Homo sapiens FERM domain-containing protein 6 (FRMD6) [Q96NE9]

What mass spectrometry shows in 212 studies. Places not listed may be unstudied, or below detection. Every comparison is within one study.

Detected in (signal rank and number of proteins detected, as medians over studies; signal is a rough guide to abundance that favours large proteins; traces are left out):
* skin tumor: #340 of 6500 (1 study)
* TIG-3 cells: #970 of 6700 (1 study)
* dermal fibroblasts: #1600 of 5700 (7 studies, 790 to 2800)
* Tig120 fibroblasts: #1500 of 3500 (1 study)
* kidney tubular epithelial cells: #2600 of 9200 (1 study)
* HFF-1 cells (Homo sapiens with Monkeypox virus): #1500 of 3000 (1 study)
* MRC-5 cells: #1900 of 4700 (2 studies, 1200 to 2500)
* HFFF-TERT fibroblasts (Homo sapiens with human cytomegalovirus): #2100 of 5800 (1 study)
* lung microvascular endothelial cells: #1900 of 4600 (1 study)
* hESC-derived organoids: #2500 of 7200 (1 study)
* MRC-5 cells (Homo sapiens with Simian adenovirus Y25 with Severe acute respiratory syndrome coronavirus 2): #2200 of 5900 (1 study)
* LX-2 cells: #2500 of 7300 (2 studies, 2100 to 2900)
* ARPE-19 cells: #2400 of 6600 (2 studies, 2000 to 2800)
* meibomian gland carcinoma cells: #1800 of 3800 (1 study)
* fibroblasts (Homo sapiens with Murine respirovirus): #2600 of 7300 (1 study)
* fibroblasts: #2500 of 6800 (5 studies, 1500 to 2900)
* hTERT RPE-1 cells: #2700 of 7800 (2 studies, 1500 to 3800)
* myoblasts: #1800 of 3400 (1 study)
* 1BR3-hTERT cells: #2600 of 7400 (1 study)
* myoblasts (Homo sapiens with Zika virus): #1800 of 3300 (1 study)
* mesangial cells: #2600 of 6800 (1 study)
* NCH82 cells: #1600 of 2600 (1 study)
* HFF-1 cells: #2400 of 5400 (3 studies, 1300 to 3700)
* BT40 cells: #2200 of 4600 (1 study)
* BJ-5ta cells: #2600 of 6400 (1 study)
* H226 cells: #1900 of 3100 (1 study)
* foreskin fibroblasts: #2800 of 7200 (1 study)
* olfactory neuroepithelial cells: #1800 of 2900 (1 study)
* iPSC-derived endothelial cells: #2800 of 6700 (1 study)
* MD55A3 cells: #3000 of 7700 (1 study)
* LM2 cells: #3000 of 7400 (1 study)
* N/TERT-1 keratinocytes: #3000 of 6900 (1 study)
* skeletal muscle myotubes: #2100 of 3300 (1 study)
* 1321N1 cells: #3800 of 11000 (1 study)
* IMR-90 cells: #3200 of 7500 (1 study)
* skin fibroblasts: #2500 of 4500 (6 studies, 1400 to 3500)
* bone marrow mesenchymal stromal cells: #2900 of 5800 (1 study)
* bronchial epithelial cells: #2800 of 5500 (1 study)
* bone marrow mesenchymal progenitor cells: #2300 of 3500 (1 study)
* mesenchymal stem cells: #2800 of 5400 (2 studies, 2100 to 3600)
* U2OS cells: #3300 of 7400 (5 studies, 2600 to 4200)
* DU145 cells: #3000 of 6000 (1 study)
* endothelial colony forming cells: #3600 of 8300 (1 study)
* melanoma cells: #3400 of 7400 (1 study)
* osteoblasts: #3400 of 7100 (1 study)
* HPNE cells: #2800 of 4900 (1 study)
* cholangiocytes: #3500 of 7500 (1 study)
* bone marrow mesenchymal stem cells: #3400 of 7100 (1 study)
* cultured adipocytes: #3100 of 6000 (1 study)
* MDA-MB-231 cells: #3300 of 6400 (13 studies, middle half 2300 to 3800)
* NCI-H1568 cells: #3500 of 7200 (1 study)
* ERα-CALUX cells: #2800 of 4700 (1 study)
* valve interstitial cells: #3600 of 7600 (1 study)
* bronchial epithelial cells (Homo sapiens with Severe acute respiratory syndrome-related coronavirus): #3100 of 5400 (1 study)
* SK-N-SH cells (Homo sapiens with Severe acute respiratory syndrome coronavirus 2): #2900 of 4600 (1 study)
* MFM223 and MDA-MB-231 cells: #3600 of 6900 (1 study)
* DKFZ-BT40 cells: #3300 of 5600 (1 study)
* cardiac fibroblasts: #2800 of 3900 (1 study)
* SK-MEL-28 cells: #4600 of 11000 (1 study)
* organotypic epidermis: #3600 of 6700 (1 study)
* Hs 578T cells: #3400 of 5800 (1 study)
* soleus muscle: #3400 of 5800 (1 study)
* keratinocytes: #3000 of 4300 (1 study)
* osteosarcoma cells: #3800 of 7100 (1 study)
* bronchial epithelial cells (Homo sapiens with Severe acute respiratory syndrome coronavirus 2): #3400 of 5400 (1 study)
* HLE-B3 cells: #3100 of 4600 (1 study)
* HUVEC: #4000 of 7700 (2 studies, 3400 to 4700)
* WM239A cells: #3900 of 7200 (1 study)
* dermal lymphatic endothelial cells: #3100 of 4600 (1 study)
* BT-549 cells: #4100 of 7500 (1 study)
* craniopharyngioma: #3400 of 5300 (1 study)
* synovial fibroblasts: #3600 of 6000 (1 study)
* SU.86.86 cells: #4200 of 7900 (1 study)
* SaOS-2 cells: #3500 of 5400 (2 studies, 2700 to 4300)
* Panc 10.05 cells: #3500 of 5500 (1 study)
* HT-1080 cells: #4400 of 8500 (2 studies, 4400 to 4500)
* luminal progenitor cells: #3700 of 5800 (1 study)
* lentoid bodies: #4500 of 8700 (1 study)
* GAMG cells: #4000 of 7000 (2 studies, 3400 to 4700)
* giant cell tumor of bone cells: #4100 of 7000 (1 study)
* blood outgrowth endothelial cells: #4500 of 8300 (1 study)
* PC-3 cells: #4200 of 7200 (4 studies, 2800 to 5500)
* proximal tubular epithelial cells: #3900 of 6400 (1 study)
* HaCaT cells: #4700 of 9000 (2 studies, 3900 to 5500)
* skin organoid epidermis: #4200 of 7100 (1 study)
* dermal microvascular endothelial cells: #4000 of 6500 (1 study)
* HFFF-TERT fibroblasts (Homo sapiens with Human betaherpesvirus 5): #4000 of 6200 (1 study)
* OVCAR-8 cells: #4200 of 6600 (1 study)
* hepatic stellate cells: #4100 of 6400 (1 study)
* K029A cells: #4100 of 6300 (1 study)
* MCF10A cells: #4400 of 7400 (3 studies, 2800 to 5000)
* JJN-3 cells: #4800 of 8400 (1 study)
* glioma stem cells: #4800 of 8500 (2 studies, 4400 to 5200)
* HFFF2 cells: #4300 of 6700 (1 study)
* iPSC-derived astrocytes: #4400 of 6900 (2 studies, 4300 to 4400)
* liver endothelial cells: #4900 of 8400 (1 study)
* NCI-H929 cells: #4900 of 8500 (1 study)
* iPSC-derived retinal pigment epithelium: #4600 of 7600 (1 study)
* MCF-7 cells: #4700 of 7800 (3 studies, 4600 to 5400)
* cultured breast cell line: #4400 of 6900 (1 study)
* BT-20 cells: #4900 of 8100 (1 study)
* embryoid bodies: #5100 of 9000 (1 study)
* HEK293 cells: #5100 of 9000 (4 studies, 3600 to 6100)
* HMC3 cells: #4900 of 8200 (1 study)
* SUM159PT cells: #4700 of 7200 (1 study)
* SW1463 cells: #5200 of 8600 (1 study)
* cardiac endothelial cells: #5100 of 8400 (1 study)
* fibroblasts (Homo sapiens with Human betaherpesvirus 5): #4700 of 6900 (1 study)
* embryonic stem cells: #5400 of 9000 (1 study)
* SH-SY5Y cells: #5200 of 8400 (3 studies, 3900 to 6100)
* urothelial cells: #5000 of 7500 (1 study)
* urothelial cells (Homo sapiens with BK polyomavirus): #5100 of 7500 (1 study)
* RKO cells: #5000 of 7400 (1 study)
* D283 Med cells: #5800 of 9600 (1 study)
* HEK293T cells: #5900 of 9800 (2 studies, 5800 to 6000)
* Flp-In 293 cells: #5200 of 7700 (1 study)
* Flp-In T-REx 293 cells: #5500 of 8300 (1 study)
* lung endothelial cells: #5600 of 8500 (1 study)
* SNU-C5 cells: #5400 of 8000 (1 study)
* A375 cells: #5600 of 8500 (2 studies, 5100 to 6100)
* brain endothelial cells: #5600 of 8500 (1 study)
* SNU-C5 cells (Homo sapiens with Escherichia coli): #5800 of 9100 (1 study)
* kidney endothelial cells: #5600 of 8500 (1 study)
* aortic endothelial cells: #5700 of 8600 (1 study)
* HepG2 cells: #5600 of 8200 (1 study)
* LPS141 cells: #5700 of 8200 (1 study)
* Huh7 cells: #6600 of 11000 (1 study)
* HCT116 cells: #7500 of 11000 (1 study)

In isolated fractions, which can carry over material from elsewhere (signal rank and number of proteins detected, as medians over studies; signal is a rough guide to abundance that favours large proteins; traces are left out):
* trophectoderm stem cells, extracellular vesicles: #470 of 2300 (1 study)
* IMR-90 cells, insoluble fraction: #1200 of 7300 (1 study)
* foreskin fibroblasts, nucleus: #1300 of 4500 (1 study)
* RPE1 cells, chromatin: #1300 of 4600 (1 study)

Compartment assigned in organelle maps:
* mitochondrion (UniProt gives cytoplasm and cell membrane): NCI-H2009 cells
* cytoplasm: MRC-5 cells

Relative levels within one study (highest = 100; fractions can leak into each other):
* thyroid cancer cells 100, pleura cancer cell lines 77, upper aerodigestive tract cancer cell lines 31, esophagus cancer cell lines 26, down to haematopoietic and lymphoid cancer cell lines 7
* SUM149PT cells 100, HCC38 cells 97, HCC1143 cells 92, BT-20 cells 84, down to T47D cells 23
* MDA-MB-231 cells 100, BT-549 cells 57, SUM185PE cells 39, MDA-MB-453 cells 34, down to HCC2157 cells 19
* foreskin fibroblasts 100, embryoid bodies 15, induced pluripotent stem cells 15
* foreskin fibroblasts 100, embryoid bodies 26, embryonic stem cells 22
* foreskin fibroblasts 100, embryoid bodies 28, embryonic stem cells 26
* MOLT-4 cells 100, MOLT-13 cells 82, RPMI-8402 cells 58, NALM-16 cells 57, down to NALM-6 cells 11
* SU.86.86 cells 100, KYSE-270 cells 23, COR-L24 cells 15
* iPSC-derived endothelial cells 100, HUVEC 91, induced pluripotent stem cells 27
* fractions of trophectoderm stem cells: extracellular vesicles 100, whole 5, nanovesicles 4
* RPE1 cells 100, U2OS cells 52, HEK293T cells 12, HCT116 cells 11
* U2OS cells 100, GAMG cells 38, RKO cells 15, LNCaP cells 6, down to HEK293 cells 2
* fractions of HEK293T cells: SEC61b-positive ER membrane vesicles 100, microsomes 16, whole 6
* fractions of MDA-MB-231 cells: motile vesicles 100, blebbisomes 61, small extracellular vesicles 56, large extracellular vesicles 31

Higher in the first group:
* influenza A virus infection (18 h) vs mock [human A549 cells]: 2× (n=3)
* MLN4924 (2 µM, 24 h) vs DMSO [human HEK293T cells]: 1.6× (n=3)
* chronic heat stress 39 °C for 1 day vs 37 °C, Hsp90α knockout [human HEK293T cells]: 5.9× (n=3)
* MG132 (from 2 h after infection) vs no MG132, in vaccinia virus infection at 12 h [human HFFF-TERT fibroblasts]: 5.2× (n=3)
* NCGC-6782 (1 µM, 24 h) vs DMSO [human HT-1080 cells]: 2.3× (n=4)
* 10 mM FAC with copper vs untreated [human Huh7 hepatoma cells]: 1.6× (n=4)
* day 1 vs day 0 of neuronal differentiation [H9 human embryonic stem cells differentiating into induced neurons by NGN2 induction]: 1.8× (n=2)
* day 2 vs day 0 of neuronal differentiation [H9 human embryonic stem cells differentiating into induced neurons by NGN2 induction]: 2.8× (n=2)
* day 4 vs day 0 of neuronal differentiation [H9 human embryonic stem cells differentiating into induced neurons by NGN2 induction]: 2.9× (n=2)
* day 6 vs day 0 of neuronal differentiation [H9 human embryonic stem cells differentiating into induced neurons by NGN2 induction]: 2.5× (n=2); this study has 3 more such comparisons
* pro-fibrotic conditions (no bFGF, higher seeding density) vs control (bFGF) [decellularized extracellular matrix deposited by iPSC-derived cardiac fibroblasts]: 2.6× (n=3)
* iPSC-derived endothelial cells (day 21) vs undifferentiated iPSCs [human iPSC-derived endothelial cells vs human induced pluripotent stem cells]: 3.8× (n=3)
* day 17 of differentiation vs day 0 [human induced pluripotent stem cells differentiated into keratinocytes in culture]: 3.9× (n=5)
* passage 0 vs day 17 of differentiation [human induced pluripotent stem cells differentiated into keratinocytes in culture]: 2.5× (n=5)
* day 3 of neuronal differentiation vs undifferentiated iPSCs [human KOLF2.1J iPSCs differentiated into neurons in culture]: 4.9× (n=5)
* day 7 of neuronal differentiation vs undifferentiated iPSCs [human KOLF2.1J iPSCs differentiated into neurons in culture]: 2.2× (n=5)
* TGFb vs serum-free medium alone [human LX2 hepatic stellate cells]: 2.2× (n=3)
* TGF-β1 vs untreated [conditioned medium of human LX-2 hepatic stellate cell line]: 1.5× (n=4)
* TGF-β1 (10 days) vs untreated [human MCF10A cells]: 1.6× (n=2)
* long-term estrogen-deprived (LTED) vs parental, both serum-starved and unstimulated [human MCF7 breast cancer cells]: 3.2× (n=3)
* long-term estrogen-deprived (LTED) cells in their own estrogen-free medium vs parental cells in normal medium [human MCF7 breast cancer cells]: 2.2× (n=3)
* long-term estrogen deprivation vs parental regular medium [human MCF7 breast cancer cells]: 1.7× (n=3)
* PRLX-93936 (500 nM, 10 h) vs DMSO [human PANC-1 pancreatic cancer cells]: 1.5× (n=3)
* compound T (48 h) vs DMSO [human PC3 cells]: 1.8× (n=3)
* 3D culture vs 2D culture [human SK-HEP-1 hepatocellular carcinoma cells]: 2.3× (n=4)
* Nutlin-3a (24 h) vs DMSO, in parental cells [human U2OS osteosarcoma cells]: 1.9× (n=10)

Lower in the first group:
* CR-1-31-B (10 nM, 36 h) vs DMSO [human A375 melanoma cells]: 2× (n=4)
* BRAF-inhibitor-resistant A375R vs parental A375, both DMSO-treated [BRAF-inhibitor-resistant human A375R melanoma cells selected with PLX4032 vs human A375 melanoma cells]: 1.8× (n=4)
* adrenocortical tumour vs normal adrenal tissue [adrenal gland tissue from children]: 1.7× (n=32)
* HIV-1 and SARS-CoV-2 co-infection vs mock [primary human brain astrocytes cultured from healthy cortical tissue]: 1.4× (n=3)
* adipogenic differentiation (14 days) vs undifferentiated [human bone marrow-derived mesenchymal stromal cells expanded in culture]: 4.5× (n=5)
* interferon gamma vs untreated [cultured human brain endothelial cells]: 1.6× (n=3)
* SARS-CoV-2 infection vs mock, both vehicle-treated [primary normal human bronchial epithelial cells (NHBE) grown in culture]: 1.7× (n=6)
* conversion into adipocyte-like cells vs non-converted fibroblasts [normal human dermal fibroblasts cultured in vitro]: 8.4× (n=6)
* rosiglitazone vs solvent control [adipocytes differentiated in culture from stromal vascular fraction cells of human subcutaneous adipose tissue]: 9.6× (n=7)
* Sendai virus (8 h) vs uninfected [human fibroblast cells]: 1.3× (n=2)
* gefitinib-resistant HCC827/GR vs parental HCC827 [human HCC827 lung adenocarcinoma cells]: 1.9× (n=3)
* BI03058451 (1 µM, 24 h) vs DMSO [human HEK293 cells]: 1.5× (n=3)
* cycloheximide (100 µg/ml, 24 h) vs DMSO [human HEK293 cells]: 1.4× (n=3)
* CC-885 (1 µM, 24 h) vs DMSO [human HEK293 cells]: 1.4× (n=3)
* doxycycline-induced SPG7 E409Q vs uninduced (DMSO) [human HEK cells with inducible His-tagged SPG7]: 2× (n=5)
* HCMV infection (48 h) vs mock, in wild-type cells [human HFF-1 foreskin fibroblasts]: 2.5× (n=4)
* HCMV infection (72 h) vs mock, in wild-type cells [human HFF-1 foreskin fibroblasts]: 2.8× (n=4)
* HCMV infection (48 h) vs mock, in ZAP knockout cells [human HFF-1 foreskin fibroblasts]: 2.4× (n=4)
* HCMV infection (72 h) vs mock, in ZAP knockout cells [human HFF-1 foreskin fibroblasts]: 3.8× (n=4)
* vaccinia virus 4 h vs 18 h mock [human HFFF-TERT fibroblasts]: 1.4× (n=3)
* vaccinia virus 6 h vs 18 h mock [human HFFF-TERT fibroblasts]: 2.1× (n=3)
* vaccinia virus 8 h vs 18 h mock [human HFFF-TERT fibroblasts]: 3.1× (n=3)
* vaccinia virus 12 h vs 18 h mock [human HFFF-TERT fibroblasts]: 4.2× (n=3); this study has 2 more such comparisons
* DMAG-17 (3 days) vs untreated [proliferative early-passage human IMR90 lung fibroblasts]: 1.9× (n=3)
* day 60 vs day 5 of maturation, wild type [human iPSC-derived cardiomyocytes]: quantified only in WT day 5 (n=3)
* day 21 of neuronal differentiation vs undifferentiated iPSCs [human KOLF2.1J iPSCs differentiated into neurons in culture]: 1.7× (n=5)
* LNCaP prostate cancer cells vs benign RWPE-1 cells, both in MEM [human LNCaP prostate cancer cells vs human RWPE-1 benign prostate epithelial cells]: quantified only in RWPE-1 MEM (n=3)
* A-83-01 vs no inhibitor, both with TGFb [human LX2 hepatic stellate cells]: 1.9× (n=3)
* 25% cell-free amniotic fluid vs none, both with TGFb [human LX2 hepatic stellate cells]: 1.6× (n=3)
* tamoxifen-resistant (TAMR) vs parental, both serum-starved and unstimulated [human MCF7 breast cancer cells]: quantified only in parental 0 min (n=3)
* IFNγ (250 U/ml, 48 h) vs untreated [human MD55A3 melanoma cells]: 45× (n=2)
* CASP3 shRNA vs scrambled shRNA, 3 days after transduction [human MDA-MB-231 breast cancer cells]: 1.4× (n=2)
* TR-57 (150 nM, 48 h) vs DMSO vehicle [human MDA-MB-231 triple-negative breast cancer cells]: 3.5× (n=11)
* E14 (1 µM, 18 h) vs DMSO [human MM.1S multiple myeloma cells]: 1.8× (n=4)
* IFN-γ (24 h) vs no IFN-γ, both with PTP4A1 siRNA [human NCI-H1944 lung adenocarcinoma cells]: 1.3× (n=3)
* IFN-γ (48 h) vs no IFN-γ, both with PTP4A1 siRNA [human NCI-H1944 lung adenocarcinoma cells]: 1.3× (n=3)
* HPV8 E7 expression vs empty vector [human N/TERT keratinocytes grown on fibronectin-coated dishes for 96 h]: quantified only in Empty vector (n=6)
* wheldone (1 µM, 24 h) vs DMSO [human OV81.2 ovarian cancer cells]: 3.1× (n=3)
* 5 uM brequinar (24 h) vs DMSO [human PaTu-8988T pancreatic cancer cells]: 1.9× (n=3)
* 10 µM TBBPS vs DMSO (4 days) [in vitro differentiated human SGBS adipocytes]: 1.9× (n=4)
* rosiglitazone vs DMSO (8 days) [in vitro differentiated human SGBS adipocytes]: 1.9× (n=3)
* 10 µM TBBPS vs DMSO (8 days) [in vitro differentiated human SGBS adipocytes]: 1.6× (n=4)
* 2% DMSO vs N2B27 medium without DMSO [human naive pluripotent stem cells differentiated in 2D culture toward trophectoderm]: 3.4×
* temozolomide for 6 days vs untreated [human U251 glioblastoma cells under continuous temozolomide treatment]: 1.8× (n=5)
* temozolomide for 21 days vs untreated [human U251 glioblastoma cells under continuous temozolomide treatment]: 1.7× (n=5)
* laminar shear stress vs static [human umbilical vein endothelial cells (HUVEC) cultured under flow or static conditions]: 2.2× (n=4)

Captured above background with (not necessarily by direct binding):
* wild-type KRAS PhastID pull-down vs no-bait control [PhastID proximity-labeling streptavidin pull-downs from human A549 cells]: 30× (n=3)
* KRAS G12C PhastID pull-down vs no-bait control [PhastID proximity-labeling streptavidin pull-downs from human A549 cells]: 56× (n=3)
* KRAS G12D PhastID pull-down vs no-bait control [PhastID proximity-labeling streptavidin pull-downs from human A549 cells]: 48× (n=3)
* KRAS G12V PhastID pull-down vs no-bait control [PhastID proximity-labeling streptavidin pull-downs from human A549 cells]: 32× (n=3)
* LYN-miniTurbo pull-down vs GFP-miniTurbo, both DMSO [streptavidin pull-downs of miniTurbo proximity labelling in human Flp-In T-REx 293 cells]: 5.1× (n=3)
* PRICKLE3 miniTurboID vs miniTurboID alone [streptavidin pull-downs of biotinylated proteins from human HEK293 T-REx cells expressing miniTurboID-V5]: 3.5× (n=5)
* GFP-WDFY2 pull-down vs GFP alone [GFP-Trap pull-downs from human hTERT-RPE1 cells stably expressing GFP-WDFY2 vs GFP-Trap pull-downs from human hTERT-RPE1 cells stably expressing GFP]: quantified only in GFP-WDFY2 (n=3)
* GFP-PRICKLE1 pull-down vs GFP alone [anti-GFP pull-downs from human MDA-MB-231 breast cancer cells stably expressing GFP or GFP-PRICKLE1]: 140× (n=2)
* TYK2-TurboID vs TurboID-GFP-NES, no IFN-α2 [streptavidin pull-downs of biotinylated proteins from human MRC-5/hTERT lung fibroblasts expressing TurboID fusions]: 3.9× (n=3)
* TYK2-TurboID vs TurboID-GFP-NES, both with IFN-α2 for 20 min [streptavidin pull-downs of biotinylated proteins from human MRC-5/hTERT lung fibroblasts expressing TurboID fusions]: 4.7× (n=3)
* TYK2-TurboID vs TurboID-GFP-NES, both with IFN-α2 for 120 min [streptavidin pull-downs of biotinylated proteins from human MRC-5/hTERT lung fibroblasts expressing TurboID fusions]: 3.8× (n=3)
* TurboID-TRIM52 pull-down vs TurboID-EGFP pull-down, both with epoxomicin [streptavidin pull-downs of biotinylated proteins from human RKO cells expressing TurboID-TRIM52 vs streptavidin pull-downs of biotinylated proteins from human RKO cells expressing TurboID-EGFP]: 2.6× (n=3)
* MX2-TurboID fusion vs TurboID released from MX2 (T2A control), both infected with HSV-1 [streptavidin pull-downs of biotinylated proteins from human U87-MG cells expressing doxycycline-induced MX2 constructs with TurboID]: quantified only in MX2 HSV-1 (n=4)

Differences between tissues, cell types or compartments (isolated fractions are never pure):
* late vs early endosomes, infected without amphotericin B [Homo sapiens A549 cells]: 3× lower (n=3)
* blood outgrowth endothelial cells vs umbilical vein endothelial cells, both untreated [Homo sapiens]: 2.7× higher (n=3)
* P1 subpopulation vs unfractionated bulk sEVs [Homo sapiens cardiac progenitor cells extracellular vesicles]: 4.3× higher (n=4)
* fibroblasts vs iPSCs [Homo sapiens]: 6.8× higher (n=3)
* foreskin fibroblasts vs H9 embryonic stem cells [Homo sapiens]: 4.4× higher (n=3)
* foreskin fibroblasts vs HS980 embryonic stem cells [Homo sapiens]: 3.8× higher (n=3)
* nuclear vs cytoplasmic fraction, mock-infected [Homo sapiens foreskin fibroblasts]: 2.8× higher (n=3)
* HepG2 cells vs PH5CH hepatocytes [Homo sapiens]: 12× lower (n=3)
* HUVECs vs iPSCs [Homo sapiens]: 3.3× higher (n=3)
* MoVes vs small EVs [extracellular vesicles from human MDA-MB-231 breast cancer cells]: 1.7× higher (n=3)
* extracellular vesicles vs whole cell lysate [Homo sapiens trophectoderm stem cells]: 22× higher (n=6)

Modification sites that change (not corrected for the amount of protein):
* S298 phosphorylation (G3V4T7): DYRK1A(WT)-SFB overexpression vs parental [human RPE-1 retinal pigment epithelial cells]: 1.4× lower (n=4)
* S334 phosphorylation (G3V4T7): kinase-dead DYRK1A(K188R)-SFB vs wild-type DYRK1A-SFB overexpression [human RPE-1 retinal pigment epithelial cells]: 1.3× lower (n=4)
* S371 phosphorylation (Q96NE9): USP7 inhibitor (2 h) vs untreated [human retinal pigment epithelial cells]: 1.9× higher (n=3)
* S371 phosphorylation (Q96NE9): USP7 inhibitor (4 h) vs untreated [human retinal pigment epithelial cells]: 2.1× higher (n=2)
* S375 phosphorylation (Q96NE9): vvDD-IL2 vaccinia virus infection vs mock [human PANC-1 pancreatic carcinoma cells]: 2× lower (n=4)
* S375 phosphorylation (Q96NE9): DYRK1B-SFB overexpression (doxycycline, 36 h) vs DYRK1B control line [human RPE1 epithelial cells]: 1.5× higher (n=2)
* S411 phosphorylation (Q96NE9): 10% serum (10 min) vs untreated [human HaCaT cells]: 3.5× higher (n=4)
* S426 phosphorylation (Q96NE9): 2 µM rosiglitazone vs solvent control [differentiated human SGBS adipocytes at day 12]: 2× lower (n=4)
* S426 phosphorylation (Q96NE9): differentiated adipocytes (solvent) vs preadipocytes [differentiated human SGBS adipocytes at day 12 vs human SGBS preadipocytes]: 2.4× higher (n=4)
* S445 phosphorylation (G3V4T7): kinase-dead DYRK1A(K188R)-SFB vs wild-type DYRK1A-SFB overexpression [human RPE-1 retinal pigment epithelial cells]: 1.5× lower (n=4)
* S448 phosphorylation (G3V4T7): DYRK1A(WT)-SFB overexpression vs parental [human RPE-1 retinal pigment epithelial cells]: 1.5× lower (n=4)
* S511 phosphorylation (Q96NE9): 10% serum (10 min) vs untreated [human cardiac myocytes (HCM) in culture]: 2.2× lower (n=4)
* S522 phosphorylation (Q96NE9): CT45 siRNA vs control siRNA, untreated [human 59M ovarian cancer cells]: 1.9× higher (n=4)
* S522 phosphorylation (Q96NE9): monkeypox virus infection (24 h) vs mock [human foreskin fibroblast HFF-1 cells]: 1.6× lower (n=5)
* S522 phosphorylation (Q96NE9): 10% serum (10 min) vs untreated [human ML-1 cells]: 6× higher (n=4)
* S522 phosphorylation (Q96NE9): vvDD-IL2 vaccinia virus infection vs mock [human PANC-1 pancreatic carcinoma cells]: 1.7× lower (n=4)
* S522 and/or S525 phosphorylation (Q96NE9): cardiac progenitor cell EVs (30 min) vs PBS [human HMEC-1 microvascular endothelial cells]: 1.5× lower (n=3)
* S525 phosphorylation (Q96NE9): CT45 siRNA vs control siRNA, untreated [human 59M ovarian cancer cells]: 1.9× higher (n=4)
* S525 phosphorylation (Q96NE9): 10% serum (10 min) vs untreated [human HaCaT cells]: 2× higher (n=4)
* S525 phosphorylation (Q96NE9): monkeypox virus infection (24 h) vs mock [human foreskin fibroblast HFF-1 cells]: 1.7× lower (n=5)
* S525 phosphorylation (Q96NE9): 10% serum (10 min) vs untreated [human ML-1 cells]: 1.7× higher (n=4)
* S525 phosphorylation (Q96NE9): vvDD-IL2 vaccinia virus infection vs mock [human PANC-1 pancreatic carcinoma cells]: 1.7× lower (n=4)
* S525 phosphorylation (Q96NE9): USP7 inhibitor (2 h) vs untreated [human retinal pigment epithelial cells]: 1.6× lower (n=3)
* S525 phosphorylation (Q96NE9): USP7 inhibitor (4 h) vs untreated [human retinal pigment epithelial cells]: 1.4× lower (n=2)
* S542 phosphorylation (Q96NE9): hypoxia and glucose deprivation vs normoxia and glucose-replete [human 5637 bladder cancer cells]: 1.7× higher (n=3)
* S542 phosphorylation (Q96NE9): 10% serum (10 min) vs untreated [human cardiac myocytes (HCM) in culture]: 1.8× higher (n=4)
* S542 phosphorylation (Q96NE9): 10% serum (10 min) vs untreated [human DLD-1 cells]: 1.7× higher (n=4)
* S542 phosphorylation (Q96NE9): monkeypox virus infection (24 h) vs mock [human foreskin fibroblast HFF-1 cells]: 5.6× lower (n=5)
* S542 phosphorylation (Q96NE9): vvDD-IL2 vaccinia virus infection vs mock [human PANC-1 pancreatic carcinoma cells]: 1.4× lower (n=4)
* S542 phosphorylation (Q96NE9): okadaic acid vs untreated [human retinal pigment epithelial cells]: 2.2× higher (n=3)
* S542 phosphorylation (Q96NE9): 2 µM rosiglitazone vs solvent control [differentiated human SGBS adipocytes at day 12]: 1.9× higher (n=4)
* S542 phosphorylation (Q96NE9): differentiated adipocytes (solvent) vs preadipocytes [differentiated human SGBS adipocytes at day 12 vs human SGBS preadipocytes]: 7.8× lower (n=4)
* S542 phosphorylation (Q96NE9): hypoxia and glucose deprivation vs normoxia and glucose-replete [human T24 bladder cancer cells]: 2× higher (n=3)
* S544 phosphorylation (Q96NE9): RICTOR shRNA vs scrambled shRNA, both not irradiated [human ACHN kidney cancer cells with RICTOR shRNA vs human ACHN kidney cancer cells with scrambled shRNA]: 2× lower (n=4)
* S544 phosphorylation (Q96NE9): 10% serum (10 min) vs untreated [human cardiac myocytes (HCM) in culture]: 1.6× lower (n=4)
* S544 phosphorylation (Q96NE9): osimertinib-resistant AZR3 vs sensitive parental, both treated with 50 nM osimertinib for 1 h [human H1975 lung adenocarcinoma cells]: 1.7× higher (n=3)
* S544 phosphorylation (Q96NE9): osimertinib-resistant AZR4 vs sensitive parental, both treated with 50 nM osimertinib for 1 h [human H1975 lung adenocarcinoma cells]: 1.9× higher (n=3)
* S544 phosphorylation (Q96NE9): monkeypox virus infection (24 h) vs mock [human foreskin fibroblast HFF-1 cells]: 3× lower (n=5)
* S544 phosphorylation (Q96NE9): cisplatin for 24 h vs untreated, V5 control cells [human OVCAR5 ovarian cancer cells]: 2.9× lower (n=4)
* S544 phosphorylation (Q96NE9): cisplatin for 24 h vs untreated, V5-CT45 cells [human OVCAR5 ovarian cancer cells]: 2.1× lower (n=4)
* S544 phosphorylation (Q96NE9): pancreatic tumor vs non-tumor tissue [human pancreatic tissue]: 4.2× higher (n=15)
* S544 phosphorylation (Q96NE9): USP7 inhibitor (2 h) vs untreated [human retinal pigment epithelial cells]: 1.6× lower (n=3)
* S544 phosphorylation (Q96NE9): USP7 inhibitor (4 h) vs untreated [human retinal pigment epithelial cells]: 1.9× lower (n=2)
* S544 phosphorylation (Q96NE9): okadaic acid vs untreated [human retinal pigment epithelial cells]: 1.7× lower (n=3)
* S544 phosphorylation (Q96NE9): differentiated adipocytes (solvent) vs preadipocytes [differentiated human SGBS adipocytes at day 12 vs human SGBS preadipocytes]: 5.7× lower (n=4)
* S544 phosphorylation (Q96NE9): 4 days vs 0 min of differentiation [human pluripotent stem cells differentiating into cerebral organoids]: 1.7× higher (n=4)
* S544 phosphorylation (Q96NE9): LB-100 (4 µM, 12 h) vs untreated [human SW-480 colorectal adenocarcinoma cells]: 3.6× lower (n=4)
* T523 phosphorylation (Q96NE9): 10% serum (10 min) vs untreated [human HaCaT cells]: 20× higher (n=4)